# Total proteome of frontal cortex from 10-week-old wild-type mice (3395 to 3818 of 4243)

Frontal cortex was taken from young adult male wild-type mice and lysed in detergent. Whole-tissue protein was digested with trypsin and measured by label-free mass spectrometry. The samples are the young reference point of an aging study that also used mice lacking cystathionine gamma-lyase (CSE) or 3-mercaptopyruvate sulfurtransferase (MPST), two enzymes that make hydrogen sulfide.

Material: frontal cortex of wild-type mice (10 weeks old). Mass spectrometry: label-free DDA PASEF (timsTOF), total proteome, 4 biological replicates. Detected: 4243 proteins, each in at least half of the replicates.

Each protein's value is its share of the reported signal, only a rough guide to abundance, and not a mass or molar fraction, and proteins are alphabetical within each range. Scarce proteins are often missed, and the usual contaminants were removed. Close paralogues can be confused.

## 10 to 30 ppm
symbol,accession,description
Aars2,Q14CH7,"Alanine--tRNA ligase, mitochondrial"
Abcb9,Q9JJ59,ABC-type oligopeptide transporter ABCB9
Abi3,Q8BYZ1,ABI gene family member 3
Abracl,Q4KML4,Costars family protein ABRACL
Abtb3,Q6GQW0,Ankyrin repeat- and BTB/POZ domain-containing protein 3
Acacb,E9Q4Z2,Acetyl-CoA carboxylase 2
Acads,Q07417,"Short-chain specific acyl-CoA dehydrogenase, mitochondrial"
Ace,P09470,Angiotensin-converting enzyme
Acsl5,Q8JZR0,Long-chain-fatty-acid--CoA ligase 5
Acta1,P68134,"Actin, alpha skeletal muscle"
Actl6b,Q99MR0,Actin-like protein 6B
Adcyap1r1,P70205,Pituitary adenylate cyclase-activating polypeptide type I receptor
Adgrv1,Q8VHN7,Adhesion G-protein coupled receptor V1
Adi1,Q99JT9,Acireductone dioxygenase
Ago1,Q8CJG1,Protein argonaute-1
Akr1b8,P45377,Aldose reductase-related protein 2
Akt1,P31750,RAC-alpha serine/threonine-protein kinase
Ampd3,O08739,AMP deaminase 3
Ankrd34b,Q3UUF8,Ankyrin repeat domain-containing protein 34B
Ano8,Q6PB70,Anoctamin-8
Anp32e,P97822,Acidic leucine-rich nuclear phosphoprotein 32 family member E
Anpep,P97449,Aminopeptidase N
Anxa1,P10107,Annexin A1
Arhgef25,Q9CWR0,Rho guanine nucleotide exchange factor 25
Armcx3,Q8BHS6,Armadillo repeat-containing X-linked protein 3
Ate1,Q9Z2A5,Arginyl-tRNA--protein transferase 1
Atg7,Q9D906,Ubiquitin-like modifier-activating enzyme ATG7
Atp5pf,P97450,"ATP synthase peripheral stalk subunit F6, mitochondrial"
Atp6ap2,Q9CYN9,Renin receptor
B4gat1,Q8BWP8,"Beta-1,4-glucuronyltransferase 1"
Bag4,Q8CI61,BAG family molecular chaperone regulator 4
Baiap3,Q80TT2,BAI1-associated protein 3
Baz1b,Q9Z277,Tyrosine-protein kinase BAZ1B
Bckdk,O55028,Branched-chain alpha-ketoacid dehydrogenase kinase
Bcl2l2,P70345,Bcl-2-like protein 2
Birc6,O88738,Dual E2 ubiquitin-conjugating enzyme/E3 ubiquitin-protein ligase BIRC6
Brox,Q8K2Q7,BRO1 domain-containing protein BROX
Bzw1,Q9CQC6,eIF5-mimic protein 2
Ca8,P28651,Carbonic anhydrase-related protein
Cacna1c,Q01815,Voltage-dependent L-type calcium channel subunit alpha-1C
Camk2n1,Q6QWF9,Calcium/calmodulin-dependent protein kinase II inhibitor 1
Capn1,O35350,Calpain-1 catalytic subunit
Cars2,Q8BYM8,"Probable cysteine--tRNA ligase, mitochondrial"
Caskin2,Q8VHK1,Caskin-2
Casp8ap2,Q9WUF3,CASP8-associated protein 2
Cast,P51125,Calpastatin
Cbx1,P83917,Chromobox protein homolog 1
Ccdc85a,Q5SP85,Coiled-coil domain-containing protein 85A
Ccdc88c,Q6VGS5,Protein Daple
Ccdc90b,Q8C3X2,"Coiled-coil domain-containing protein 90B, mitochondrial"
Cdk17,Q8K0D0,Cyclin-dependent kinase 17
Celf6,Q7TN33,CUGBP Elav-like family member 6
Cep152,A2AUM9,Centrosomal protein of 152 kDa
Cep250,Q60952,Centrosome-associated protein CEP250
Ces1c,P23953,Carboxylesterase 1C
Cetn2,Q9R1K9,Centrin-2
Cfap44,E9Q5M6,Cilia- and flagella-associated protein 44
Chek1,O35280,Serine/threonine-protein kinase Chk1
Chrm1,P12657,Muscarinic acetylcholine receptor M1
Clpx,Q9JHS4,"ATP-dependent clpX-like chaperone, mitochondrial"
Clstn3,Q99JH7,Calsyntenin-3
Cmip,Q9D486,C-Maf-inducing protein
Cnnm2,Q3TWN3,Metal transporter CNNM2
Coa7,Q921H9,Cytochrome c oxidase assembly factor 7
Cobll1,Q3UMF0,Cordon-bleu protein-like 1
Commd1,Q8K4M5,COMM domain-containing protein 1
Commd10,Q8JZY2,COMM domain-containing protein 10
Commd3,Q63829,COMM domain-containing protein 3
Coq8a,Q60936,"Atypical kinase COQ8A, mitochondrial"
Cpeb3,Q7TN99,Cytoplasmic polyadenylation element-binding protein 3
Cpox,P36552,"Oxygen-dependent coproporphyrinogen-III oxidase, mitochondrial"
Cpt1c,Q8BGD5,Palmitoyl thioesterase CPT1C
Csdc2,Q91YQ3,Cold shock domain-containing protein C2
Csmd1,Q923L3,CUB and sushi domain-containing protein 1
Csnk1a1,Q8BK63,Casein kinase I isoform alpha
Cwc15,Q9JHS9,Spliceosome-associated protein CWC15 homolog
Cygb,Q9CX80,Cytoglobin
Cyth1,Q9QX11,Cytohesin-1
Daam2,Q80U19,Disheveled-associated activator of morphogenesis 2
Dars2,Q8BIP0,"Aspartate--tRNA ligase, mitochondrial"
Dctn5,Q9QZB9,Dynactin subunit 5
Dcx,O88809,Neuronal migration protein doublecortin
Ddn,Q80TS7,Dendrin
Dennd5a,Q6PAL8,DENN domain-containing protein 5A
Dgkq,Q6P5E8,Diacylglycerol kinase theta
Dhdh,Q9DBB8,"Trans-1,2-dihydrobenzene-1,2-diol dehydrogenase"
Dhps,Q3TXU5,Deoxyhypusine synthase
Dhx57,Q6P5D3,Putative ATP-dependent RNA helicase DHX57
Diablo,Q9JIQ3,Diablo IAP-binding mitochondrial protein
Diaph1,O08808,Protein diaphanous homolog 1
Diaph2,O70566,Protein diaphanous homolog 2
Dnajb5,O89114,DnaJ homolog subfamily B member 5
Dock9,Q8BIK4,Dedicator of cytokinesis protein 9
Dpp9,Q8BVG4,Dipeptidyl peptidase 9
Dtd2,Q8BHA3,D-aminoacyl-tRNA deacylase 2
Eif1,P48024,Eukaryotic translation initiation factor 1
Eif4enif1,Q9EST3,Eukaryotic translation initiation factor 4E transporter
Elp2,Q91WG4,Elongator complex protein 2
Emc4,Q9CZX9,ER membrane protein complex subunit 4
Epha5,Q60629,Ephrin type-A receptor 5
Ephb3,P54754,Ephrin type-B receptor 3
Ephb4,P54761,Ephrin type-B receptor 4
Erlin1,Q91X78,Erlin-1
Fads1,Q920L1,Acyl-CoA (8-3)-desaturase
Fam136a,Q9CR98,Protein FAM136A
Fam163b,Q8BUM6,Protein FAM163B
Fam241b,Q9D882,Protein FAM241B
Fbxo42,Q6PDJ6,F-box only protein 42
Fermt2,Q8CIB5,Fermitin family homolog 2
Fhl2,O70433,Four and a half LIM domains protein 2
Flrt2,Q8BLU0,Leucine-rich repeat transmembrane protein FLRT2
Fnbp1l,Q8K012,Formin-binding protein 1-like
Frmd4a,Q8BIE6,FERM domain-containing protein 4A
Gabra5,Q8BHJ7,Gamma-aminobutyric acid receptor subunit alpha-5
Garnl3,Q3V0G7,GTPase-activating Rap/Ran-GAP domain-like protein 3
Gatm,Q9D964,"Glycine amidinotransferase, mitochondrial"
Gdpgp1,Q3TLS3,GDP-D-glucose phosphorylase 1
Gjc3,Q921C1,Gap junction gamma-3 protein
Gls2,Q571F8,"Glutaminase liver isoform, mitochondrial"
Gm2a,Q60648,Ganglioside GM2 activator
Gmds,Q8K0C9,"GDP-mannose 4,6 dehydratase"
Gmpr2,Q99L27,GMP reductase 2
Golga2,Q921M4,Golgin subfamily A member 2
Gosr1,O88630,Golgi SNAP receptor complex member 1
Grik3,B1AS29,"Glutamate receptor ionotropic, kainate 3"
Grm4,Q68EF4,Metabotropic glutamate receptor 4
Gtf2f1,Q3THK3,General transcription factor IIF subunit 1
Guf1,Q8C3X4,"Translation factor Guf1, mitochondrial"
Hax1,O35387,HCLS1-associated protein X-1
Hdhd3,Q9CYW4,Haloacid dehalogenase-like hydrolase domain-containing protein 3
Hectd1,Q69ZR2,E3 ubiquitin-protein ligase HECTD1
Hecw2,Q6I6G8,E3 ubiquitin-protein ligase HECW2
Heph,Q9Z0Z4,Hephaestin
Herc4,Q6PAV2,Probable E3 ubiquitin-protein ligase HERC4
Hkdc1,Q91W97,Hexokinase HKDC1
Ift74,Q8BKE9,Intraflagellar transport protein 74 homolog
Ikbkg,O88522,NF-kappa-B essential modulator
Il6st,Q00560,Interleukin-6 receptor subunit beta
Inpp5a,Q7TNC9,Inositol polyphosphate-5-phosphatase A
Iqgap1,Q9JKF1,Ras GTPase-activating-like protein IQGAP1
Iqgap2,Q3UQ44,Ras GTPase-activating-like protein IQGAP2
Irf2bpl,Q8K3X4,Probable E3 ubiquitin-protein ligase IRF2BPL
Isoc2a,P85094,Isochorismatase domain-containing protein 2A
Ist1,Q9CX00,IST1 homolog
Isyna1,Q9JHU9,Inositol-3-phosphate synthase 1
Itfg1,Q99KW9,T-cell immunomodulatory protein
Itih4,A6X935,"Inter alpha-trypsin inhibitor, heavy chain 4"
Jakmip1,Q8BVL9,Janus kinase and microtubule-interacting protein 1
Jchain,P01592,Immunoglobulin J chain
Jmy,Q9QXM1,Junction-mediating and -regulatory protein
Jph4,Q80WT0,Junctophilin-4
Kcnc2,Q14B80,Voltage-gated potassium channel KCNC2
Kif27,Q7M6Z4,Kinesin-like protein KIF27
Kif3c,O35066,Kinesin-like protein KIF3C
Kif4,P33174,Chromosome-associated kinesin KIF4
Klc4,Q9DBS5,Kinesin light chain 4
Kptn,Q8VCX6,KICSTOR complex protein kaptin
Lama1,P19137,Laminin subunit alpha-1
Lama4,P97927,Laminin subunit alpha-4
Lamp1,P11438,Lysosome-associated membrane glycoprotein 1
Larp6,Q8BN59,La-related protein 6
Lclat1,Q3UN02,Lysocardiolipin acyltransferase 1
Ldhd,Q7TNG8,"Probable D-lactate dehydrogenase, mitochondrial"
Letmd1,Q924L1,LETM1 domain-containing protein 1
Lgi2,Q8K4Z0,Leucine-rich repeat LGI family member 2
Lgmn,O89017,Legumain
Lmtk2,Q3TYD6,Serine/threonine-protein kinase LMTK2
Lrba,Q9ESE1,Lipopolysaccharide-responsive and beige-like anchor protein
Lrch1,P62046,Leucine-rich repeat and calponin homology domain-containing protein 1
Lrrc8b,Q5DU41,Volume-regulated anion channel subunit LRRC8B
Lrsam1,Q80ZI6,E3 ubiquitin-protein ligase LRSAM1
Lsm4,Q9QXA5,U6 snRNA-associated Sm-like protein LSm4
Lsp1,P19973,Lymphocyte-specific protein 1
Luc7l,Q9CYI4,Putative RNA-binding protein Luc7-like 1
Mad1l1,Q9WTX8,Mitotic spindle assembly checkpoint protein MAD1
Man2c1,Q91W89,Alpha-mannosidase 2C1
Map3k5,O35099,Mitogen-activated protein kinase kinase kinase 5
Map4k2,Q61161,Mitogen-activated protein kinase kinase kinase kinase 2
Matn2,O08746,Matrilin-2
Mcam,Q8R2Y2,Cell surface glycoprotein MUC18
Mef2d,Q63943,Myocyte-specific enhancer factor 2D
Mettl26,Q9DCS2,Methyltransferase-like 26
Mfn1,Q811U4,Mitofusin-1
Mia2,Q91ZV0,Melanoma inhibitory activity protein 2
Mix23,Q8R3Q6,Protein MIX23
Mlst8,Q9DCJ1,Target of rapamycin complex subunit LST8
Mrpl16,Q99N93,Large ribosomal subunit protein uL16m
Mrpl28,Q9D1B9,Large ribosomal subunit protein bL28m
Mrps2,Q924T2,Small ribosomal subunit protein uS2m
Mrps35,Q8BJZ4,Small ribosomal subunit protein mS35
Mrps6,P58064,Small ribosomal subunit protein bS6m
Mtmr12,Q80TA6,Myotubularin-related protein 12
Mtmr6,Q8VE11,"Phosphatidylinositol-3,5-bisphosphate 3-phosphatase MTMR6"
Mtmr7,Q9Z2C9,Phosphatidylinositol-3-phosphate phosphatase MTMR7
Mtmr9,Q9Z2D0,Myotubularin-related protein 9
Mtus2,Q3UHD3,Microtubule-associated tumor suppressor candidate 2 homolog
Mvk,Q9R008,Mevalonate kinase
Mvp,Q9EQK5,Major vault protein
Myo1a,O88329,Unconventional myosin-Ia
Myo1c,Q9WTI7,Unconventional myosin-Ic
Mzt2,Q9CQ25,Mitotic-spindle organizing protein 2
Nae1,Q8VBW6,NEDD8-activating enzyme E1 regulatory subunit
Ncln,Q8VCM8,BOS complex subunit NCLN
Ncs1,Q8BNY6,Neuronal calcium sensor 1
Ndufa11,Q9D8B4,NADH dehydrogenase [ubiquinone] 1 alpha subcomplex subunit 11
Ndufa3,Q9CQ91,NADH dehydrogenase [ubiquinone] 1 alpha subcomplex subunit 3
Niban2,Q8R1F1,Protein Niban 2
NJMU,Q9CYI0,Protein Njmu-R1
Nol3,Q9D1X0,Nucleolar protein 3
Nrip2,Q9JHR9,Nuclear receptor-interacting protein 2
Nt5c3b,Q3UFY7,7-methylguanosine phosphate-specific 5'-nucleotidase
Nubpl,Q9CWD8,Iron-sulfur cluster transfer protein NUBPL
Nucb1,Q02819,Nucleobindin-1
Nudcd2,Q9CQ48,NudC domain-containing protein 2
Nufip2,Q5F2E7,FMR1-interacting protein NUFIP2
Nup35,Q8R4R6,Nucleoporin NUP35
Nup98,Q6PFD9,Nuclear pore complex protein Nup98-Nup96
Nutf2,P61971,Nuclear transport factor 2
Nxf1,Q99JX7,Nuclear RNA export factor 1
Nyap2,Q8BM65,Neuronal tyrosine-phosphorylated phosphoinositide-3-kinase adapter 2
Ociad2,Q9D8W7,OCIA domain-containing protein 2
Olfm2,Q8BM13,Noelin-2
Osbpl9,A2A8Z1,Oxysterol-binding protein-related protein 9
P4htm,Q8BG58,Transmembrane prolyl 4-hydroxylase
Parp1,P11103,Poly [ADP-ribose] polymerase 1
Pcdh19,Q80TF3,Protocadherin-19
Pcp4l1,Q6W8Q3,Purkinje cell protein 4-like protein 1
Pcyt1b,Q811Q9,Choline-phosphate cytidylyltransferase B
Pde4d,Q01063,"3',5'-cyclic-AMP phosphodiesterase 4D"
Pfkfb2,P70265,"6-phosphofructo-2-kinase/fructose-2,6-bisphosphatase 2"
Pgs1,Q8BHF7,"CDP-diacylglycerol--glycerol-3-phosphate 3-phosphatidyltransferase, mitochondrial"
Phactr3,Q8BYK5,Phosphatase and actin regulator 3
Phospho1,Q8R2H9,Phosphoethanolamine/phosphocholine phosphatase
Pik3r4,Q8VD65,Phosphoinositide 3-kinase regulatory subunit 4
Pir,Q9D711,Pirin
Pkd1,O08852,Polycystin-1
Pla2g7,Q60963,Platelet-activating factor acetylhydrolase
Plcb3,P51432,"1-phosphatidylinositol 4,5-bisphosphate phosphodiesterase beta-3"
Plekhg5,Q66T02,Pleckstrin homology domain-containing family G member 5
Plppr2,Q8VCY8,Phospholipid phosphatase-related protein type 2
Pnn,O35691,Pinin
Poldip2,Q91VA6,Polymerase delta-interacting protein 2
Polr2a,P08775,DNA-directed RNA polymerase II subunit RPB1
Ppp2cb,P62715,Serine/threonine-protein phosphatase 2A catalytic subunit beta isoform
Ppp2r2d,Q925E7,Serine/threonine-protein phosphatase 2A 55 kDa regulatory subunit B delta isoform
Ppp4r4,Q8C0Y0,Serine/threonine-protein phosphatase 4 regulatory subunit 4
Ppp6c,Q9CQR6,Serine/threonine-protein phosphatase 6 catalytic subunit
Ppp6r1,Q7TSI3,Serine/threonine-protein phosphatase 6 regulatory subunit 1
Prp4k,Q61136,Serine/threonine-protein kinase PRP4 homolog
Prpf31,Q8CCF0,U4/U6 small nuclear ribonucleoprotein Prp31
Prpf4,Q9DAW6,U4/U6 small nuclear ribonucleoprotein Prp4
Prrc1,Q3UPH1,Protein PRRC1
Prrc2a,Q7TSC1,Protein PRRC2A
Psd2,Q6P1I6,PH and SEC7 domain-containing protein 2
Psme2,P97372,Proteasome activator complex subunit 2
Psmg1,Q9JK23,Proteasome assembly chaperone 1
Ptk7,Q8BKG3,Inactive tyrosine-protein kinase 7
Ptn,P63089,Pleiotrophin
Ptpn1,P35821,Tyrosine-protein phosphatase non-receptor type 1
Ptprg,Q05909,Receptor-type tyrosine-protein phosphatase gamma
Rab2b,P59279,Ras-related protein Rab-2B
Rab9b,Q8BHH2,Ras-related protein Rab-9B
Ralb,Q9JIW9,Ras-related protein Ral-B
Rbfox1,Q9JJ43,RNA binding protein fox-1 homolog 1
Rbm12,Q8R4X3,RNA-binding protein 12
Rbmx,Q9WV02,"RNA-binding motif protein, X chromosome"
Ripor1,Q68FE6,Rho family-interacting cell polarization regulator 1
Rnf20,Q5DTM8,E3 ubiquitin-protein ligase BRE1A
Rprd2,Q6NXI6,Regulation of nuclear pre-mRNA domain-containing protein 2
Rps27l,Q6ZWY3,Small ribosomal subunit protein eS27-like
Rps9,Q6ZWN5,Small ribosomal subunit protein uS4
Rsrc2,A2RTL5,Arginine/serine-rich coiled-coil protein 2
Rtf1,A2AQ19,RNA polymerase-associated protein RTF1 homolog
Rundc3a,O08576,RUN domain-containing protein 3A
Ryr3,A2AGL3,Ryanodine receptor 3
S100a16,Q9D708,Protein S100-A16
Sdf2l1,Q9ESP1,Stromal cell-derived factor 2-like protein 1
Sdk2,Q6V4S5,Protein sidekick-2
Seh1l,Q8R2U0,Nucleoporin SEH1
Sema4f,Q9Z123,Semaphorin-4F
Setx,A2AKX3,Probable helicase senataxin
Sh3bp1,P55194,SH3 domain-binding protein 1
Shoc2,O88520,Leucine-rich repeat protein SHOC-2
Slc25a1,Q8JZU2,"Tricarboxylate transport protein, mitochondrial"
Slc25a13,Q9QXX4,"Electrogenic aspartate/glutamate antiporter SLC25A13, mitochondrial"
Slc4a8,Q8JZR6,Electroneutral sodium bicarbonate exchanger 1
Slc7a10,P63115,Asc-type amino acid transporter 1
Slitrk5,Q810B7,SLIT and NTRK-like protein 5
Smarca4,Q3TKT4,SWI/SNF-related matrix-associated actin-dependent regulator of chromatin subfamily A member 4
Snrpg,P62309,Small nuclear ribonucleoprotein G
Snx16,Q8C080,Sorting nexin-16
Snx17,Q8BVL3,Sorting nexin-17
Snx7,Q9CY18,Sorting nexin-7
Sorbs3,Q9R1Z8,Vinexin
Spata2,Q8K004,Spermatogenesis-associated protein 2
Spice1,Q8C804,Spindle and centriole-associated protein 1
Spire1,Q52KF3,Protein spire homolog 1
Spry2,Q9QXV8,Protein sprouty homolog 2
Spta1,P08032,"Spectrin alpha chain, erythrocytic 1"
Srsf4,Q8VE97,Serine/arginine-rich splicing factor 4
Ssr1,Q9CY50,Translocon-associated protein subunit alpha
Stk3,Q9JI10,Serine/threonine-protein kinase 3
Stk4,Q9JI11,Serine/threonine-protein kinase 4
Stmn2,P55821,Stathmin-2
Stmn3,O70166,Stathmin-3
Stx17,Q9D0I4,Syntaxin-17
Supt16h,Q920B9,FACT complex subunit SPT16
Sybu,Q8BHS8,Syntabulin
Syt17,Q920M7,Synaptotagmin-17
Tacc2,Q9JJG0,Transforming acidic coiled-coil-containing protein 2
Tamm41,Q3TUH1,"Phosphatidate cytidylyltransferase, mitochondrial"
Tanc1,Q0VGY8,Protein TANC1
Taok2,Q6ZQ29,Serine/threonine-protein kinase TAO2
Taok3,Q8BYC6,Serine/threonine-protein kinase TAO3
Tapt1,Q4VBD2,Transmembrane anterior posterior transformation protein 1
Tars2,Q3UQ84,"Threonine--tRNA ligase, mitochondrial"
Tbc1d23,Q8K0F1,TBC1 domain family member 23
Tbc1d5,Q80XQ2,TBC1 domain family member 5
Tbce,Q8CIV8,Tubulin-specific chaperone E
Tbcel,Q8C5W3,Tubulin-specific chaperone cofactor E-like protein
Tbr1,Q64336,T-box brain protein 1
Tcof1,O08784,Treacle protein
Tdrd3,Q91W18,Tudor domain-containing protein 3
Tdrp,Q8C5P7,Testis development-related protein
Telo2,Q9DC40,Telomere length regulation protein TEL2 homolog
Tenm3,Q9WTS6,Teneurin-3
Terf2ip,Q91VL8,Telomeric repeat-binding factor 2-interacting protein 1
Th,P24529,Tyrosine 3-monooxygenase
Thbs4,Q9Z1T2,Thrombospondin-4
Tiam2,Q6ZPF3,Rho guanine nucleotide exchange factor TIAM2
Timeless,Q9R1X4,Protein timeless homolog
Tmcc2,Q80W04,Transmembrane and coiled-coil domains protein 2
Tmed4,Q8R1V4,Transmembrane emp24 domain-containing protein 4
Tmem9b,Q9JJR8,Transmembrane protein 9B
Tor1aip1,Q921T2,Torsin-1A-interacting protein 1
Trappc11,B2RXC1,Trafficking protein particle complex subunit 11
Trappc3,O55013,Trafficking protein particle complex subunit 3
Trappc9,Q3U0M1,Trafficking protein particle complex subunit 9
Trpv2,Q9WTR1,Transient receptor potential cation channel subfamily V member 2
Tsc1,Q9EP53,Hamartin
Ttbk2,Q3UVR3,Tau-tubulin kinase 2
Ttl,P38585,Tubulin--tyrosine ligase
Tuba1c,P68373,Tubulin alpha-1C chain
Tubg2,Q8VCK3,Tubulin gamma-2 chain
Tubgcp2,Q921G8,Gamma-tubulin complex component 2
Ubap2,Q91VX2,Ubiquitin-associated protein 2
Ube3c,Q80U95,Ubiquitin-protein ligase E3C
Ube4a,E9Q735,Ubiquitin conjugation factor E4 A
Ube4b,Q9ES00,Ubiquitin conjugation factor E4 B
Ubn1,Q4G0F8,Ubinuclein-1
Ubp1,Q811S7,Upstream-binding protein 1
Ubr3,Q5U430,E3 ubiquitin-protein ligase UBR3
Ubtf,P25976,Nucleolar transcription factor 1
Usp24,B1AY13,Ubiquitin carboxyl-terminal hydrolase 24
Vamp4,O70480,Vesicle-associated membrane protein 4
Vamp7,P70280,Vesicle-associated membrane protein 7
Vma22,Q8VE99,Vacuolar ATPase assembly protein VMA22
Vps33a,Q9D2N9,Vacuolar protein sorting-associated protein 33A
Vps8,Q0P5W1,Vacuolar protein sorting-associated protein 8 homolog
Vti1a,O89116,Vesicle transport through interaction with t-SNAREs homolog 1A
Wdfy1,E9Q4P1,WD repeat and FYVE domain-containing protein 1
Wdr24,Q8CFJ9,GATOR2 complex protein WDR24
Wdr5,P61965,WD repeat-containing protein 5
Wdr91,Q7TMQ7,WD repeat-containing protein 91
Xpnpep3,B7ZMP1,Xaa-Pro aminopeptidase 3
Xrn2,Q9DBR1,5'-3' exoribonuclease 2
Znf638,Q61464,Zinc finger protein 638
Znfx1,Q8R151,NFX1-type zinc finger-containing protein 1
Zranb2,Q9R020,Zinc finger Ran-binding domain-containing protein 2

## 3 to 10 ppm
gene,protein id,name
Abcb10,Q9JI39,"ATP-binding cassette sub-family B member 10, mitochondrial"
Adcy6,Q01341,Adenylate cyclase type 6
Arl2,Q9D0J4,ADP-ribosylation factor-like protein 2
CA043,Q8R092,Protein C1orf43 homolog
Cda,P56389,Cytidine deaminase
Cdk5rap3,Q99LM2,CDK5 regulatory subunit-associated protein 3
Cep131,Q62036,Centrosomal protein of 131 kDa
Clec16a,Q80U30,Protein CLEC16A
Dnajc10,Q9DC23,DnaJ homolog subfamily C member 10
Dpp7,Q9ET22,Dipeptidyl peptidase 2
Galk1,Q9R0N0,Galactokinase
Gpc6,Q9R087,Glypican-6
Hbb-b2,P02089,Hemoglobin subunit beta-2
Hmg20a,Q9DC33,High mobility group protein 20A
Hmgb3,O54879,High mobility group protein B3
Igsf11,P0C673,Immunoglobulin superfamily member 11
Kcna4,Q61423,Potassium voltage-gated channel subfamily A member 4
Lactb2,Q99KR3,Endoribonuclease LACTB2
Lama5,Q61001,Laminin subunit alpha-5
Lrfn1,Q2WF71,Leucine-rich repeat and fibronectin type III domain-containing protein 1
Mcf2l,Q64096,Guanine nucleotide exchange factor DBS
Myadm,O35682,Myeloid-associated differentiation marker
Ncoa2,Q61026,Nuclear receptor coactivator 2
Necap2,Q9D1J1,Adaptin ear-binding coat-associated protein 2
Nedd1,P33215,Protein NEDD1
Nup54,Q8BTS4,Nuclear pore complex protein Nup54
Pcna,P17918,Proliferating cell nuclear antigen
Plekhb1,Q9QYE9,Pleckstrin homology domain-containing family B member 1
Ppp1r12b,Q8BG95,Protein phosphatase 1 regulatory subunit 12B
Rab15,Q8K386,Ras-related protein Rab-15
Rab33b,O35963,Ras-related protein Rab-33B
Raf1,Q99N57,RAF proto-oncogene serine/threonine-protein kinase
Rap1a,P62835,Ras-related protein Rap-1A
Rbm10,Q99KG3,RNA-binding protein 10
Rell2,Q8BRJ3,RELT-like protein 2
Rilpl1,Q9JJC6,RILP-like protein 1
Rpl32,P62911,Large ribosomal subunit protein eL32
Rwdd1,Q9CQK7,RWD domain-containing protein 1
Sema4a,Q62178,Semaphorin-4A
Slc25a10,Q9QZD8,Mitochondrial dicarboxylate carrier
Slc25a20,Q9Z2Z6,Mitochondrial carnitine/acylcarnitine carrier protein
Slc6a9,P28571,Sodium- and chloride-dependent glycine transporter 1
Smc1b,Q920F6,Structural maintenance of chromosomes protein 1B
Smchd1,Q6P5D8,Structural maintenance of chromosomes flexible hinge domain-containing protein 1
Sun1,Q9D666,SUN domain-containing protein 1
Swap70,Q6A028,Switch-associated protein 70
Tex2,Q6ZPJ0,Testis-expressed protein 2
Tmcc1,Q69ZZ6,Transmembrane and coiled-coil domains protein 1
Trip12,G5E870,E3 ubiquitin-protein ligase TRIP12
Tub,P50586,Tubby protein
Upf2,A2AT37,Regulator of nonsense transcripts 2
Usp11,Q99K46,Ubiquitin carboxyl-terminal hydrolase 11
Vps26c,O35075,Vacuolar protein sorting-associated protein 26C
Washc5,Q8C2E7,WASH complex subunit 5
Ybx1,P62960,Y-box-binding protein 1